**Signal peptidase complex subunit 1 (Spcs1) in Mus musculus**

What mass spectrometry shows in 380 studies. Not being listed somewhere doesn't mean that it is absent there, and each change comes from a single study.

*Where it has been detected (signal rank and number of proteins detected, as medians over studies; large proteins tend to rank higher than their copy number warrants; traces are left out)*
• splenic red pulp macrophages	#180 of 6400 (1 study)
• peritoneal macrophages	#200 of 6800 (1 study)
• pancreas	#220 of 7000 (3 studies, 210 to 1600)
• MIN6 cells	#310 of 8300 (1 study)
• Paneth cells (Mus musculus with Salmonella enterica)	#330 of 4600 (1 study)
• Paneth cells	#400 of 4600 (1 study)
• pancreatic islets	#520 of 5900 (5 studies, 140 to 790)
• hematopoietic progenitor cells	#570 of 6600 (1 study)
• IMG microglial cells	#690 of 7700 (2 studies, 600 to 770)
• Hoxb8-derived macrophages	#570 of 5100 (2 studies, 250 to 880)
• liver-recruited macrophages	#550 of 4600 (1 study)
• bone marrow-derived dendritic cells	#470 of 3200 (1 study)
• primary neurons	#820 of 9200 (1 study)
• superior mesenteric artery	#420 of 2400 (1 study)
• prostate	#530 of 3100 (2 studies, 330 to 730)
• tenocytes	#770 of 6200 (1 study)
• Hepa 1-6 cells	#770 of 6100 (2 studies, 160 to 1400)
• lineage-negative bone marrow cells	#650 of 4000 (1 study)
• cultured microglia	#860 of 7000 (1 study)
• ovary	#990 of 7900 (1 study)
• spinal cord macrophages	#1000 of 8400 (1 study)
• bone marrow inflammatory monocytes	#970 of 6700 (1 study)
• gonadal white adipocytes	#1000 of 7600 (1 study)
• lung adenocarcinoma cells	#890 of 5500 (1 study)
• Th2 cells	#1000 of 7100 (1 study)
• paw skin	#1000 of 6900 (2 studies, 730 to 1300)
• intestinal epithelial cells	#1000 of 7300 (1 study)
• CD8+ T cells	#1100 of 6600 (11 studies, middle half 730 to 2000)
• hepatocytes	#1100 of 6600 (3 studies, 510 to 4000)
• spleen	#1200 of 7500 (9 studies, middle half 960 to 1800)
• marginal zone B cells	#970 of 4900 (1 study)
• Hoxb8 progenitor cells	#960 of 4800 (1 study)
• splenic marginal zone B cells	#970 of 4900 (1 study)
• γδT17 cells	#1100 of 6100 (1 study)
• large intestine	#1200 of 7300 (1 study)
• CD4+ T cells	#1100 of 6100 (7 studies, 780 to 2400)
• calvarial osteoblasts	#1000 of 4800 (1 study)
• GT1-7 cells	#970 of 4200 (1 study)
• macrophages	#1200 of 5500 (2 studies, 1100 to 1200)
• blood myeloid cells	#1200 of 6000 (1 study)
• microglia	#1300 of 6300 (7 studies, 620 to 2600)
• sciatic nerve	#1400 of 7000 (3 studies, 1200 to 2600)
• natural killer cells	#1100 of 4600 (2 studies, 320 to 1900)
• bone marrow-derived macrophages (Mus musculus with Mycobacterium avium)	#770 of 2100 (1 study)
• embryonic fibroblasts	#1400 of 6500 (14 studies, middle half 1200 to 1500)
• visceral adipose tissue	#1600 of 8700 (1 study)
• subcutaneous adipose tissue	#1600 of 8700 (1 study)
• adipose tissue	#1400 of 6500 (1 study)
• embryonic cerebral cortex	#1400 of 6200 (2 studies, 1300 to 1600)
• leukemia stem cells	#1400 of 6100 (2 studies, 910 to 1900)
• cortical GFP-negative cells	#1000 of 3200 (1 study)
• bone marrow	#1400 of 6200 (3 studies, 1100 to 1600)
• dorsal root ganglion	#1700 of 8800 (2 studies, 1600 to 1800)
• Hoxb8-derived neutrophils	#1200 of 3900 (1 study)
• calvaria	#1300 of 4600 (1 study)
• jejunum	#1600 of 7600 (2 studies, 1600 to 1700)
• bone marrow-derived macrophages	#1500 of 6200 (6 studies, 770 to 2800)
• gastric epithelial cells	#1200 of 4400 (1 study)
• gonadal adipose tissue	#1500 of 6400 (1 study)
• C2C12 cells	#1600 of 7200 (1 study)
• colon	#1200 of 3900 (7 studies, 500 to 1600)
• stomach	#1700 of 7700 (3 studies, 660 to 2100)
• skeletal muscle	#1600 of 6500 (3 studies, 1100 to 3300)
• fetal liver HSPCs	#1200 of 3800 (1 study)
• round spermatids	#1600 of 6100 (2 studies, 1300 to 1800)
• brain endothelial cells	#1500 of 5500 (3 studies, 1300 to 1700)
• cardiac outflow tract	#1600 of 6200 (1 study)
• hippocampal neurons	#1800 of 7300 (2 studies, 1300 to 2400)
• neural stem cells	#1700 of 6200 (2 studies, 1400 to 2000)
• BV-2 cells	#1700 of 6200 (3 studies, 1500 to 2300)
• bone marrow neutrophils	#1300 of 3700 (2 studies, 920 to 1800)
• thymus	#1700 of 5700 (2 studies, 1500 to 1800)
• KPK cells	#1300 of 3700 (1 study)
• B cells	#1800 of 6000 (1 study)
• gastrocnemius muscle	#1500 of 4700 (2 studies, 1100 to 2000)
• KP-1 cells	#1400 of 3600 (1 study)
• hypothalamus	#1900 of 7100 (2 studies, 1500 to 2400)
• glomeruli	#2300 of 9700 (1 study)
• circle of Willis	#1500 of 4000 (1 study)
• pancreatic cancer organoids	#1700 of 5100 (1 study)
• lacrimal gland	#900 of 1500 (1 study)
• liver	#1700 of 5300 (54 studies, middle half 1400 to 2300)
• thoracic aorta	#2100 of 7900 (1 study)
• subcutaneous white adipose tissue	#1900 of 6100 (3 studies, 1400 to 3500)
• Neuro-2a cells	#2100 of 7200 (2 studies, 1000 to 3100)
• RAW264.7 cells	#1700 of 5100 (2 studies, 1600 to 1800)
• spleen B cells	#1900 of 5900 (2 studies, 1800 to 2000)
• MEF cells	#1800 of 5100 (1 study)
• aortic root	#1200 of 2400 (1 study)
• MII oocytes	#1800 of 5200 (2 studies, 1200 to 2400)
• hepatoma cells	#2300 of 8600 (1 study)
• Pfa1 cells	#1600 of 4100 (1 study)
• osteoclasts	#1500 of 3400 (1 study)
• neuroblastoma tumor	#2300 of 8200 (2 studies, 1600 to 3000)
• pluripotent stem cells	#2100 of 7000 (1 study)
• lung fibroblasts	#2200 of 7100 (1 study)
• pancreatic cancer cells	#2200 of 7100 (1 study)
• NIH-3T3 cells	#2000 of 5800 (4 studies, 820 to 3400)
• submandibular gland	#1600 of 3900 (1 study)
• lung neutrophils	#1600 of 3800 (1 study)
• ileum	#1600 of 3800 (2 studies, 1000 to 2200)
• retina	#1800 of 4800 (7 studies, 490 to 3000)
• astrocytes	#2200 of 6800 (2 studies, 530 to 3900)
• primary myoblasts	#1900 of 5000 (2 studies, 1800 to 2000)
• small intestine epithelium	#1800 of 4200 (2 studies, 1000 to 2500)
• epididymal white adipose tissue	#2000 of 5500 (4 studies, 1800 to 3200)
• cerebellum	#2200 of 6300 (4 studies, 1600 to 4200)
• small intestine	#2100 of 6000 (2 studies, 1500 to 2800)
• colon epithelium (Mus musculus with Citrobacter rodentium)	#2200 of 6300 (1 study)
• brown adipose tissue	#2100 of 6000 (5 studies, 1700 to 3700)
• embryo	#2000 of 5400 (2 studies, 1800 to 2300)
• brainstem	#2000 of 5000 (2 studies, 1300 to 2600)
• late 1-cell embryo	#2000 of 5200 (2 studies, 1300 to 2800)
• primary hepatocytes	#2000 of 4900 (2 studies, 1400 to 2500)
• cerebral cortex	#2400 of 7000 (5 studies, 1900 to 5800)
• forearm bone	#2300 of 6400 (1 study)
• intestinal organoids	#2100 of 5300 (2 studies, 2000 to 2200)
• AML12 cells	#1900 of 4100 (3 studies, 820 to 2100)
• kidney	#2200 of 5900 (13 studies, middle half 1700 to 2900)
• pelvis	#2300 of 6100 (1 study)
• T-cell blasts	#1900 of 4100 (1 study)
• T cells	#2400 of 6800 (2 studies, 1300 to 3600)
• skin	#2200 of 5400 (2 studies, 1400 to 2900)
• forebrain	#2600 of 7600 (1 study)
• lung	#2400 of 6500 (12 studies, middle half 1700 to 2900)
• sperm	#2000 of 4200 (3 studies, 700 to 2200)
• liver sinusoidal endothelial cells	#2500 of 6500 (1 study)
• head	#2300 of 5800 (1 study)
• Pfa1 embryonic fibroblasts	#1600 of 2800 (1 study)
• late 2-cell embryo	#2300 of 5200 (2 studies, 1900 to 2600)
• neural retina	#2500 of 6200 (2 studies, 2300 to 2700)
• testis	#3100 of 9500 (2 studies, 1200 to 5000)
• peritoneal exudate cells	#2200 of 4700 (1 study)
• naive CD8+ T cells	#2200 of 4700 (2 studies)
• MutuDC cells	#2600 of 6400 (1 study)
• spermatogonia	#2700 of 7300 (1 study)
• spinal cord stem cell cultures	#2300 of 4900 (1 study)
• reprogrammed hepatocytes	#2000 of 3800 (1 study)
• peritoneal mast cells	#2200 of 4700 (1 study)
• anterior presomitic mesoderm	#2800 of 7500 (1 study)
• soleus muscle	#2200 of 4700 (2 studies, 1600 to 2900)
• blood basophils	#2000 of 3700 (1 study)
• mixed forebrain culture	#1900 of 3300 (1 study)
• embryonic stem cells	#2400 of 5300 (17 studies, middle half 2100 to 2900)
• femur	#2600 of 6200 (1 study)
• bEnd.3 cells	#2500 of 5300 (2 studies, 2100 to 2900)
• forepaw	#2000 of 3500 (1 study)
• somites	#2900 of 7500 (1 study)
• back skin	#2100 of 3600 (1 study)
• cardiomyocytes	#2600 of 5800 (2 studies, 1900 to 3300)
• immortalized macrophages	#2500 of 4900 (1 study)
• preosteoclasts	#2600 of 5600 (1 study)
• LM3 cells	#2700 of 5800 (1 study)
• lymph node T cells	#3000 of 7000 (1 study)
• Th17 cells	#2400 of 4600 (2 studies, 1200 to 3600)
• cortical thymic epithelial cells	#1900 of 2900 (1 study)
• fibroblasts	#2500 of 4800 (1 study)
• sublingual gland	#2200 of 3900 (1 study)
• colon epithelial cells	#2500 of 4700 (5 studies, 850 to 4300)
• blood progenitor cells	#3300 of 8300 (1 study)
• cultured hippocampal neurons	#2500 of 4400 (1 study)
• posterior presomitic mesoderm	#3200 of 7400 (1 study)
• cytotoxic T cells	#3100 of 6700 (4 studies, 2700 to 4000)
• synovial fluid cells	#2100 of 3100 (1 study)
• retinal progenitor cells	#2600 of 4700 (1 study)
• heart	#3000 of 5900 (7 studies, 2300 to 3900)
• bone marrow monocytes	#2500 of 4100 (1 study)
• distal colon	#3000 of 6000 (1 study)
• spinal cord	#2800 of 5300 (2 studies, 1400 to 4300)
• brain	#3200 of 6600 (11 studies, middle half 3000 to 3900)
• proximal colon	#3000 of 5900 (1 study)
• embryo head	#3400 of 7400 (1 study)
• right ventricle	#2800 of 4900 (1 study)
• oocytes	#2400 of 3700 (3 studies, 2100 to 2500)
• pancreatic epithelial cells	#2900 of 5400 (1 study)
• Ba/F3 cells	#3000 of 5700 (1 study)
• intestine	#3500 of 7800 (2 studies, 2200 to 4800)
• prefrontal cortex	#3200 of 6400 (1 study)
• activated B cells	#3600 of 7800 (2 studies, 3000 to 4200)
• B16-F10 cells	#3500 of 7400 (1 study)
• cancer-associated fibroblasts	#3100 of 5500 (1 study)
• cortico-hippocampal neurons	#2600 of 4000 (1 study)
• hippocampus	#3400 of 6600 (10 studies, middle half 2600 to 3700)
• spermatocytes	#3600 of 7000 (1 study)
• left ventricle	#3100 of 5100 (2 studies, 3000 to 3200)
• blastocyst	#3200 of 5200 (2 studies, 2600 to 3700)
• gastruloids	#3100 of 5000 (1 study)
• forebrain excitatory neurons	#3200 of 4700 (1 study)
• B16 cells	#3500 of 5600 (1 study)
• skin fibroblasts	#3500 of 5400 (1 study)
• diaphragm	#3700 of 6100 (1 study)
• N9 microglia	#3800 of 6300 (1 study)
• mast cells	#4200 of 6600 (1 study)
• NSC-34 cells	#4100 of 6300 (1 study)
• CGR8 cells	#4100 of 6000 (1 study)
• ML-1 cells	#4500 of 7000 (1 study)

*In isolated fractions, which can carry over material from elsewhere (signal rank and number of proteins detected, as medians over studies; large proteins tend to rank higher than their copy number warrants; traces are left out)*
• B16-F10 cells, protein aggregates	#92 of 1400 (1 study)
• mesothelial cells, membranes	#400 of 6000 (1 study)
• cortical neuron soma, soma	#420 of 5800 (1 study)
• bone marrow, membranes	#520 of 8500 (1 study)
• brain microvessels, microvascular fragments	#730 of 9100 (1 study)
• small intestinal epithelial cells, membranes	#710 of 6400 (1 study)
• liver, mitochondria	#600 of 2700 (1 study)
• cortical neuron neurites, neurites	#860 of 4500 (1 study)
• tail tendon, soluble fraction	#650 of 2600 (1 study)
• liver, membranes	#920 of 3500 (1 study)
• GT1-7 cells, light organelle pellet	#950 of 3500 (1 study)
• C2C12 cells, cytoplasm	#1600 of 6900 (1 study)
• pluripotent stem cells, chromatin	#1500 of 5600 (1 study)
• C2C12 cells, nucleus	#1600 of 5800 (1 study)
• gonadal white adipocytes, culture medium	#1800 of 6900 (1 study)
• lung, nuclear extract	#2200 of 7400 (1 study)

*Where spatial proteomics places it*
• endoplasmic reticulum and golgi apparatus	E14TG2a cells

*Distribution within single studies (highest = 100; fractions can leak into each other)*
• liver 100, kidney 29, brain 23
• spleen 100, lung 67, thymus 51, kidney 14
• MII oocytes 100, 4-cell embryo 97, late 2-cell embryo 90, late 1-cell embryo 89, down to morula 22
• microglia 100, cultured microglia 84, BV-2 cells 11
• stomach 100, lung 68, spleen 59, large intestine 54, down to small intestine 18
• paw skin 100, dorsal root ganglion 82, dorsal spinal cord 49, sciatic nerve 40
• fractions of neural stem cells: nucleus 100, whole 51, cytosol 13
• fractions of 4T1 cells: motile vesicles 100, 2800 g pellet 97, blebbisomes 64, large extracellular vesicles 24, down to small extracellular vesicles 4

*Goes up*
• splenic follicular B cells from mice, sorted and activated in culture with anti-IgM and IL-4 for 24 h; Myc knockout vs control: 1.8× (n=3)
• primary B cells from mouse lymph nodes; activated vs naive: 1.8× (n=3)
• primary CD4+ T cells from mice transduced with an empty vector; CD3/CD28 activation for 48 h vs non-stimulated, empty vector: 1.6× (n=4)
• mouse embryonic stem cell-derived gastruloids; 120 h vs 0 h: 1.6× (n=3)
• kidney of mice with hepatocyte-specific Uox deletion and control mice; liver-specific Uox knockout vs control: 1.7× (n=6)
• mitochondria isolated from liver of adult C3H/HeJ mice; DEN-induced tumor vs saline-treated liver: 2.1× (n=8)
• mitochondria isolated from liver of adult C3H/HeJ mice; DEN-induced tumor vs nontumor tissue of DEN-treated mice: 2.6× (n=9)
• liver of C57BL/6N-background mice; Apc/Smad4 intestinal cancer cachexia vs wild-type littermates, females: 1.5× (n=2)
• liver of C57BL/6N-background mice; Apc/Smad4 intestinal cancer cachexia vs wild-type littermates, males: 1.5× (n=2)
• liver of BALB/c nude mice; SEKI melanoma xenograft cachexia vs tumour-free controls, females: 1.5× (n=2)
• cultured primary mouse mast cells; IgE and IL-33 vs untreated: 1.6× (n=4)
• cultured primary mouse mast cells; IL-4 and IL-33 vs untreated: 1.8× (n=4)
• cultured primary mouse mast cells; IgE, IL-4 and IL-33 vs untreated: 2.4× (n=4)
• islets of Langerhans from young adult mice; beta-cell Atg7 knockout vs littermate control: 1.4× (n=3)
• right ventricle of mice; Pkp2 conditional knockout vs control: 2× (n=5)
• sorted male germ cells from mouse testis; zygotene vs leptotene spermatocytes: 3.2× (n=3)
• sorted male germ cells from mouse testis; early pachytene vs zygotene spermatocytes: 2.3× (n=3)

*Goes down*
• mouse oocytes and preimplantation embryos; 8-cell embryo vs 4-cell embryo: 2.7× (n=3)
• B cells purified from lymph nodes of adult C57BL/6 mice; anti-CD40 + IL-4 (40 h) vs naive: 1.7× (n=3)
• B cells purified from lymph nodes of adult C57BL/6 mice; anti-IgM + anti-CD40 (40 h) vs naive: 1.8× (n=3)
• B cells purified from lymph nodes of adult C57BL/6 mice; anti-IgM + anti-CD40 + IL-4 (40 h) vs naive: 1.7× (n=3)
• B cells purified from lymph nodes of adult C57BL/6 mice; anti-IgM + IL-4 (40 h) vs naive: 1.9× (n=3)
• brain of C57BL/6J mice; 4 weeks vs 1 week of age: 1.8× (n=9)
• CD8+ T cells from wild-type mice; CD3/CD28 stimulation for 48 h vs not stimulated, Foxk1 knockout: 1.6× (n=4)
• mouse embryonic fibroblasts and early iPSC colonies during reprogramming with Yamanaka factors; day 3 vs day 0 of reprogramming, CYLD-deficient: 1.6× (n=3)
• liver of mice; high-fat diet vs low-fat diet: 1.5× (n=5)
• oocytes isolated from mouse ovaries; postnatal day 15 vs day 10: 2.2× (n=6)
• mouse RAW264.7 macrophage cell line; IFN-γ and LPS (24 h) vs untreated: 3× (n=3, technical repeats)

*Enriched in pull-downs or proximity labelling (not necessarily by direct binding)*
• streptavidin pull-downs of biotinylated proteins from isolated cortical blood vessels of adult mice with astrocyte-specific AAV expression; astrocyte TurboID endfoot pull-down vs tdTomato control pull-down, both PBS-injected: quantified only in TurboID PBS (n=3)
• streptavidin pull-downs of biotinylated proteins from isolated cortical blood vessels of adult mice with astrocyte-specific AAV expression; astrocyte TurboID endfoot pull-down vs tdTomato control pull-down, both LPS-injected: quantified only in TurboID LPS (n=3)
• Strep-Tactin pull-downs from short-term expanded primary CD4+ T cells of mice; CD5-OST pull-down vs wild-type control pull-down, anti-CD3 and anti-CD4 stimulation for 300 s: 3× (n=3)
• biotinylated proteins captured from hippocampal CA1 pyramidal neurons of mice; PSD95 intrabody-TurboID vs control TurboID, AppNL-G-F mice, 6 months: 2.4× (n=4)
• biotinylated proteins captured from hippocampal CA1 of mice; PSD95-TurboID in stratum oriens vs control TurboID: 2.7× (n=4)
• biotinylated proteins captured from hippocampal CA1 pyramidal neurons of mice; PSD95 intrabody-TurboID vs control TurboID: 2.4× (n=4)
• acyl-biotin exchange pull-downs from immortalized mouse bone marrow-derived macrophages; hydroxylamine-treated vs no-hydroxylamine control, untreated cells: quantified only in untreated HA+ (n=3)
• acyl-biotin exchange pull-downs from immortalized mouse bone marrow-derived macrophages; hydroxylamine-treated vs no-hydroxylamine control, LPS-stimulated cells: quantified only in LPS HA+ (n=3)

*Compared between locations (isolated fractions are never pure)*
• extracellular vesicles from mouse 4T1 breast cancer cells; MoVes vs small EVs: 29× higher (n=3)
• extracellular vesicles from mouse 4T1 breast cancer cells; MoVes vs large EVs: 3.5× higher (n=3)
• Mus musculus; brain capillary fraction vs whole brain lysate: 2.7× higher (n=4)
• Mus musculus; isolated brain endothelial cells vs full brain tissue: 3× higher (n=4)
• Mus musculus; cTECs vs mTECs: 1.3× lower (n=3)
• Mus musculus; dorsal spinal cord vs dorsal root ganglia: 1.6× lower (n=6)
• Mus musculus nuclear extract; kidney vs liver, ZT4: 2.9× lower (n=3)
• Mus musculus nuclear extract; kidney vs liver, ZT7: 3.4× lower (n=3)
• Mus musculus; liver vs brain: 4.4× higher (n=2)
• Mus musculus; lung vs kidney: 4.3× higher (n=3)
• mouse neural stem cells; nucleus vs whole cell input: 1.8× higher (n=4)
• mouse neural stem cells; nucleus vs cytosol: 6.4× higher (n=4)
• Mus musculus; pDC vs cDC2: 1.9× higher (n=4)
• Mus musculus T-cell blasts; TIS vs parental cell lysate: 3.7× lower (n=3)
• Mus musculus T-cell blasts; exosomes vs parental cell lysate: 12× lower (n=3)
• Mus musculus; thymus vs spleen: 2.1× lower (n=3)